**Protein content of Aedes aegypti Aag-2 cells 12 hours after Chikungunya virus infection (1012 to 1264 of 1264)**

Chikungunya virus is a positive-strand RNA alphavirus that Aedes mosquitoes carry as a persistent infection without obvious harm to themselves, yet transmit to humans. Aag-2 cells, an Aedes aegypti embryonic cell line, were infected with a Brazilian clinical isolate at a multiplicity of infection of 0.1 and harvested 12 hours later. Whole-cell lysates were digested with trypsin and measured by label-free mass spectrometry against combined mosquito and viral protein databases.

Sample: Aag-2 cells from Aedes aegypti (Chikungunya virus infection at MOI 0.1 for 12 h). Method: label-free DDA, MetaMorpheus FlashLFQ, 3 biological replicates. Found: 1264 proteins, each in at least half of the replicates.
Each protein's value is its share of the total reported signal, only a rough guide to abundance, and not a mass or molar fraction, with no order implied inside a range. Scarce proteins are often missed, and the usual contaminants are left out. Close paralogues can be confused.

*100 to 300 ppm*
Gene	Accession	Description
110680827	Q16M46	Uncharacterized protein
5563639	A0A1S4EUQ4	Uncharacterized protein
5564063	A0A1S4F6V3	ZAD domain-containing protein
5564379	Q16GE2	RNA helicase
5564487	Q17D89	Serine/threonine-protein phosphatase
5564534	A0A6I8U8L9	Phosphatidylglycerophosphatase and protein-tyrosine phosphatase 1
5564537	A0A1S4G2F7	Peptide-N(4)-(N-acetyl-beta-glucosaminyl)asparagine amidase
5564707	Q16FZ9	Uncharacterized protein
5564756	A0A1S4G2B1	Cytochrome P450
5564797	A0A6I8T742	Importin 9 (imp9) (ran-binding protein 9)
5564950	A0A6I8TQ21	AMP dependent coa ligase
5564999	A0A6I8TPU0	Polypeptide N-acetylgalactosaminyltransferase
5565739	A0A1S4F933	Helicase
5566283	A0A1S4EWP4	E3 ubiquitin protein ligase
5566485	Q17A27	Multifunctional fusion protein
5566542	Q179X9	Uncharacterized protein
5566668	A0A6I8T860	Succinate--CoA ligase
5566678	A0A6I8TB93	YTH domain protein
5567131	A0A6I8U3W5	Aha1_N domain-containing protein
5567277	A0A6I8U1W8	E3 ubiquitin-protein ligase hyd
5568213	A0A6R5I5G1	Protein detached
5569181	Q1HRN7	Signal sequence receptor subunit gamma
5569249	A0A6I8TYG9	Uncharacterized protein
5569422	A0A6I8TFY0	Serine/threonine-protein phosphatase 4 regulatory subunit 1
5569497	Q1HR11	NADH dehydrogenase [ubiquinone] flavoprotein 1, mitochondrial
5569999	A0A6I8T2Y8	Polybromo-1
5570907	Q17L34	Uncharacterized protein
5571289	A0A6I8TTG8	Septin-type G domain-containing protein
5571406	A0A6I8THE6	Enoyl-coa hydratase/isomerase
5573623	Q16SE5	1,4-alpha-glucan branching enzyme
5573813	A0A6I8TJH8	PX domain-containing protein
5573947	Q17IV0	Amino acid transporter transmembrane domain-containing protein
5574614	A0A1S4FT50	Innexin
5574637	Q16QI6	Uncharacterized protein
5574676	Q16QD8	Uncharacterized protein
5574745	Q16Q70	116 kDa U5 small nuclear ribonucleoprotein component
5574881	A0A6I8TL04	Chitinase
5575492	Q16NS5	Cytochrome c1, heme protein, mitochondrial
5575496	A0A6I8U9W3	FACT complex subunit
5575831	A0A6I8TNC4	Protease m1 zinc metalloprotease
5576019	Q16MM8	Uncharacterized protein
5576366	A0A6I8T734	Dipeptidyl peptidase 3
5577048	Q16KJ6	Importin subunit alpha
5577272	Q16K40	Coatomer subunit zeta
5578008	A0A6I8T7W0	Signal recognition particle subunit SRP72
5578343	A0A1S4F520	Centromere/microtubule binding protein cbf5
5578443	Q17P45	Leucine zipper-EF-hand-containing transmembrane protein 1
5578868	A0A1S4F5J5	ANK_REP_REGION domain-containing protein
5578920	Q0IG08	Uncharacterized protein
5578943	A0A6I8T6F8	V-type proton ATPase subunit a
5579023	Q16HN8	tRNA (cytosine(34)-C(5))-methyltransferase
5579058	Q16HK2	WD repeat domain phosphoinositide-interacting protein 2
5579658	Q17E26	Small-subunit processome Utp12 domain-containing protein
5579952	Q1HQP1	AAEL006788-PA
5579966	A0A1S4FH42	Nuclear pore complex protein Nup96
5580042	A0A6I8TN60	AAA domain-containing protein
5580056	A0A1S4F0X0	Dolichyl-diphosphooligosaccharide--protein glycosyltransferase 48 kDa subunit
5580265	A0A1S4F3D9	FoP_duplication domain-containing protein
AAEL001169	Q17LZ2	Ribosome biogenesis protein BOP1 homolog
AaeL_AAEL000385	Q0IGF3	AAEL000385-PA

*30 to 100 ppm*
Gene name	Protein id	Protein
1.106743e+08	A0A6I8U4R6	Uncharacterized protein
1.106782e+08	A0A6I8U7I5	Histone H2B
1.106785e+08	A0A6R5I1F9	Endoplasmic reticulum chaperone BIP
110680479	A0A0P6IT12	Signal sequence receptor subunit alpha
110681506	Q17GH2	Large ribosomal subunit protein mL43
2.368739e+07	A0A6I8U8L5	Adenylosuccinate lyase
2.368772e+07	J9HYQ9	Elongation factor 1-alpha
2.368787e+07	A0A6I8TRC3	Casein kinase II subunit beta
2.368795e+07	A0A6R5I1V0	PWI domain-containing protein
2.368798e+07	A0A1S4G6N8	Uncharacterized protein
5563575	A0A1S4EUW3	Phosphoenolpyruvate carboxykinase (GTP)
5563914	Q17E09	Enoyl-[acyl-carrier-protein] reductase, mitochondrial
5564074	A0A1S4F6L4	RNA binding motif protein
5564078	Q16GR0	Uncharacterized protein
5564158	A0A1S4F6S3	Acyl-coa dehydrogenase
5564252	A0A6I8T9A5	Ubiquinone biosynthesis monooxygenase COQ6, mitochondrial
5564380	Q16GE0	Uncharacterized protein
5564725	A0A6I8TXA1	Protein kinase domain-containing protein
5564855	A0A6R5I1L5	ATG11 domain-containing protein
5564972	Q17CM3	Translocon Sec61/SecY plug domain-containing protein
5565141	A0A1S4F865	Nicastrin
5565160	A0A6I8U4K1	KH domain-containing protein
5565246	A0A6I8TQA0	Glutamate synthase (NADH)
5565271	A0A6I8TA08	Uncharacterized protein
5565366	Q17BX4	Very long-chain specific acyl-CoA dehydrogenase, mitochondrial
5565916	A0A1S4EWJ6	Round spermatid basic protein 1-like protein
5565951	A0A6I8U7S3	Luciferin 4-monooxygenase
5565954	Q17B47	Uncharacterized protein
5565994	A0A1S4G3V8	Mitochondrial carrier
5566081	Q17AX3	39S ribosomal protein L11, mitochondrial
5566106	A0A6I8TBS1	Microtubule associated-protein orbit
5566119	A0A2Z4EF26	V-type proton ATPase subunit C
5566141	Q17AT2	Uncharacterized protein
5566233	Q17AK2	Uncharacterized protein
5566357	Q17AG0	Hepatocyte growth factor-regulated tyrosine kinase substrate
5566398	Q17AC0	U6 snRNA-associated Sm-like protein LSm4
5566494	A0A6I8TWI2	RRM domain-containing protein
5566610	A0A6I8U895	Clustered mitochondria protein homolog
5566689	Q179N3	Uncharacterized protein
5566846	A0A6I8T3M8	RAP domain-containing protein
5566944	A0A6I8TBQ7	Microtubule associated protein xmap215
5566958	A0A1S4FBE7	Cleavage stimulation factor
5567255	A0A6I8TBS3	ATP-binding cassette transporter
5567291	A0A1S4FC32	Mitochondrial ribosomal protein, S23, putative
5567301	A0A1S4FC48	Condensin complex subunit 2
5567647	A0A6I8U5P4	Uncharacterized protein
5568011	A0A6I8T919	Lon protease homolog, mitochondrial
5568014	Q176B0	Uncharacterized protein
5568050	A0A6I8TE19	Nucleoporin, p88, putative
5568078	Q1HR38	ATP synthase subunit
5568081	A0A6I8TCS5	Vacuolar ATP synthase subunit h
5568156	A0A6I8T685	E3 ubiquitin-protein ligase listerin
5568274	A0A6I8U4C1	RRM domain-containing protein
5568326	A0A6I8TV67	non-specific serine/threonine protein kinase
5568500	A0A1S4FF65	Ubiquitination factor E4
5568502	A0A6I8TUT5	Ensconsin
5568600	A0A1S4EXT2	Adenosine kinase
5568960	A0A1S4FFY7	Sin3a-associated protein sap130
5569090	A0A1S4FG69	Proteasome assembly chaperone 1
5569118	Q172I2	Protein-serine/threonine kinase
5569222	Q171Z1	Uncharacterized protein
5569279	Q171U6	Uncharacterized protein
5569287	A0A6I8TA24	E3 ubiquitin-protein ligase trim33
5570204	Q16ZL1	RRM domain-containing protein
5570310	Q16ZC1	ADP-ribosylhydrolase ARH3
5570507	A0A1S4EYM4	DIS3-like exonuclease 2
5570592	A0A1S4FJN1	Ankyrin_rpt-contain_dom domain-containing protein
5570650	Q16YQ5	AP-3 complex subunit delta
5570653	Q1HQL8	Surfeit 4 cargo protein
5570891	A0A6I8TXK8	Fasciclin
5570996	Q16XY7	Uncharacterized protein
5571390	A0A6I8TIH8	Prolylcarboxypeptidase, putative
5571584	A0A6I8TBQ4	Synaptotagmin, putative
5571662	A0A1S4EZF6	Structural maintenance of chromosomes protein
5571907	Q16VZ4	NADH dehydrogenase [ubiquinone] 1 alpha subcomplex subunit 9, mitochondrial
5571976	Q16VR4	Coactosin-like protein
5572230	A0A1S4FN24	Golgi-specific brefeldin a-resistance factor
5572255	A0A0P6IZ43	Putative rhomboid family
5572323	A0A6I8TJW0	Ns1 binding protein
5572347	Q16V02	Uncharacterized protein
5572374	A0A1S4FNB2	Xaa-pro aminopeptidase
5572377	Q16UX5	ethanolamine kinase
5572464	Q17K21	Uncharacterized protein
5572501	A0A1S4FNN0	Signal recognition particle receptor subunit beta
5572544	A0A1S4FNT9	VIR_N domain-containing protein
5572625	A0A6I8U5I8	Ge1_WD40 domain-containing protein
5572690	Q16UB0	Pre-mRNA-processing-splicing factor 8
5572845	Q16U07	Hsp90 chaperone protein kinase-targeting subunit
5572921	Q16TS8	Component of oligomeric Golgi complex 4
5573002	A0A1S4F0C9	Ribosome biogenesis protein BRX1 homolog
5573115	A0A6I8T663	Bromodomain adjacent to zinc finger domain protein 2B
5573219	Q0IEJ1	RNA helicase
5573441	A0A6I8TD27	Oxysterol-binding protein related protein (ORP8)
5573467	A0A6I8TJF8	GTP-binding protein alpha subunit, gna
5573590	A0A6I8TUN8	Uncharacterized protein
5573621	A0A6I8U8I0	DNA-directed RNA polymerase subunit
5573654	Q16SB2	Trifunctional purine biosynthetic protein adenosine-3
5574064	Q16RM6	Importin subunit alpha
5574100	Q17IR8	COP9 signalosome complex subunit 3
5574133	A0A6I8TJU8	Glutamate decarboxylase
5574292	A0A1S4FSE1	26S proteasome non-ATPase regulatory subunit 5
5574390	A0A1S4FSA4	[Histone H3]-trimethyl-L-lysine(4) demethylase
5574502	Q17IC4	Coiled-coil domain-containing protein 43
5574518	A0A6I8TDL3	U5 small nuclear ribonucleoprotein 200 kDa helicase
5574529	Q16QR1	N-acyl-aliphatic-L-amino acid amidohydrolase
5574606	A0A1S4F1X7	N-acetylglucosamine-6-phosphate deacetylase
5574717	A0A1S4FT32	Uncharacterized protein
5574746	Q16Q68	Complex I-49kD
5574874	Q16PY9	Uncharacterized protein
5574875	A0A6I8TDV7	Protein-serine/threonine phosphatase
5575201	A0A0P6IY33	Putative cop9 signalosome complex subunit
5575410	A0A1S4FUE6	Mitochondrial ribosomal protein, S30, putative
5575416	Q1HQY8	ER membrane protein complex subunit 2
5575752	Q17HE9	Uncharacterized protein
5575941	Q1HQP0	Ribosome biogenesis regulatory protein
5575964	A0A6I8TM16	Ubiquitin carboxyl-terminal hydrolase
5576014	A0A1S4FVP6	Ribosome biogenesis protein NOP53
5576072	A0A6I8U6U8	Anoctamin
5576163	A0A6I8TWP8	Protein O-GlcNAc transferase
5576204	Q16M75	Dimethylargininase
5576223	Q17H03	Complex I-B15
5576289	A0A1S4FWM4	Sugar transporter
5576348	Q17GX0	Saccharopine dehydrogenase NADP binding domain-containing protein
5576427	A0A1S4FWG9	Wiskott-Aldrich syndrome protein family member
5576548	A0A6I8TGL2	Armadillo repeat-containing protein 8
5576713	Q16H40	RRM domain-containing protein
5576900	A0A6I8U2Y9	FAS1 domain-containing protein
5576937	A0A1S4FXG8	Ribosomal RNA-processing protein 4
5577010	A0A0P6IV40	Poly(A)-specific ribonuclease
5577172	A0A1S4FYD0	Bis(5'-adenosyl)-triphosphatase
5577899	A0A6I8TZF3	SSD domain-containing protein
5577983	A0A1S4FZG8	Nucleolar protein 10
5578153	A0A6I8TN21	Tgf-beta resistance-associated protein trag
5578445	Q17P42	U6 snRNA-associated Sm-like protein LSm1
5578530	A0A6R5I3G4	RNA helicase aquarius
5578550	A0A0P6ITY6	Putative nuclear transport regulator
5578822	A0A6I8TPA5	Phosphatidylinositol-binding clathrin assembly protein
5578919	A0A1S4F5Y1	Cytochrome P450
5579027	Q16HN4	ClpX-type ZB domain-containing protein
5579050	Q16HL1	RNA helicase
5579515	A0A1S4G3J5	Sumo ligase
5579632	Q16H73	SH3 domain-containing protein
5579651	A0A6I8T9G5	Calpain 4, 6, 7, invertebrate
5579891	A0A1S4EXL4	Elongator complex protein 1
5579906	Q17ME6	Putative rRNA methyltransferase
5579960	A0A6I8U669	Signaling protein
5580277	A0A1S4F3D5	DUF3669 domain-containing protein
A0A0P6IVH0	A0A0P6IVH0	Putative dna repair protein
A0A0P6IVH7	A0A0P6IVH7	Beta-N-acetylhexosaminidase
A0A0P6J6M3	A0A0P6J6M3	Putative 5-formyltetrahydrofolate cyclo-ligase
A0A0P6K148	A0A0P6K148	Tyrosine-protein kinase
AAEL009908	Q16UG2	Glutamyl-tRNA(Gln) amidotransferase subunit B, mitochondrial
AaeL_AAEL002936	Q17GP4	AAEL002936-PA
AaeL_AAEL003179	Q17G76	type I protein arginine methyltransferase
AaeL_AAEL003605	Q17F20	Splicing factor 3B subunit 1
AaeL_AAEL005046	Q17B91	AAEL005046-PA
AaeL_AAEL006311	Q176N9	AAEL006311-PA
AaeL_AAEL011963	Q16NI5	AAEL011963-PA
AaeL_AAEL012569	Q16LN6	AAEL012569-PA
AaeL_AAEL012801	Q16KB1	Sphingolipid 4-desaturase
AaeL_AAEL012843	Q16KA0	Tubulin gamma chain
AaeL_AAEL013613	Q16IL3	Pyruvate dehydrogenase E1 component subunit alpha
AaeL_AAEL014244	Q16GW8	UDP-glucuronosyltransferase
AaeL_AAEL014931	Q16F20	ADP-ribosyl cyclase/cyclic ADP-ribose hydrolase
Q93104	Q93104	Enhancer of rudimentary homolog

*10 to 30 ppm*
Symbol	Accession	Description
1.106798e+08	A0A6I8TYT7	Histone H2A
1.106808e+08	Q16P59	Peptidyl-prolyl cis-trans isomerase
23687831	A0A6I8TK41	Glyoxylate reductase 1 homolog
5564426	A0A1S4G2C9	Juvenile hormone-inducible protein, putative
5566729	A0A6I8TRS1	DNA helicase
5566938	Q178Z4	Adenosine 3'-phospho 5'-phosphosulfate transporter 1
5569288	A0A6I8TFW7	Chloride channel protein
5570160	A0A6I8TS86	DNA-dependent protein kinase catalytic subunit
5571832	Q17KG3	Uncharacterized protein
5571875	A0A6I8THC3	Formin-like protein
5572708	A0A6I8TDF7	PCM1_C domain-containing protein
5572748	Q1HR42	Translocon-associated protein subunit beta
5572985	Q6QNY2	Pupal-specific flight muscle actin
5573375	A0A1S4FQC6	NAD dependent epimerase/dehydratase
5573377	Q16SV5	Uncharacterized protein
5573830	Q1HRJ7	Mitochondrial ATP synthase F chain
5573956	A0A1S4F117	Bis(5'-nucleosyl)-tetraphosphatase [asymmetrical]
5574165	Q16RF0	Uncharacterized protein
5575211	A0A1S4G2Y4	AMP dependent coa ligase
5575653	A0A6I8TLI4	Alpha-mannosidase
5575924	A0A1S4FVU5	Elongation factor Tu, mitochondrial
5577808	Q16JB1	Dephospho-CoA kinase domain-containing protein
5579213	A0A1S4G159	Uncharacterized protein
AaeL_AAEL008459	Q16YQ4	AAEL008459-PA

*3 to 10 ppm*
Id	Accession	Description
5565562	A0A6I8T7F7	Cyclin t
5566763	A0A6I8TMF5	Eukaryotic translation initiation factor 2C
5574373	A0A1S4FSJ1	Centromere/kinetochore protein zw10
A0A0P6JSJ9	A0A0P6JSJ9	AAA domain-containing protein